== RHTO_02671 (Arginyl-tRNA synthetase), Rhodotorula toruloides ==

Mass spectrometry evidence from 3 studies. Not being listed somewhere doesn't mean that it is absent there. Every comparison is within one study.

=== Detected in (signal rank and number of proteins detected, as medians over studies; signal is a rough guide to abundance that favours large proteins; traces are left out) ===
• cultured cells: rank 780 of 2800 (3 studies, 240 to 800)

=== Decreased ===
• 120 h stationary phase vs 48 h exponential phase, in Rhodotorula toruloides cells grown on xylose in batch bioreactors: 1.6-fold (n=3)
• 168 h late stationary phase vs 48 h exponential phase, in Rhodotorula toruloides cells grown on xylose in batch bioreactors: 1.6-fold (n=3)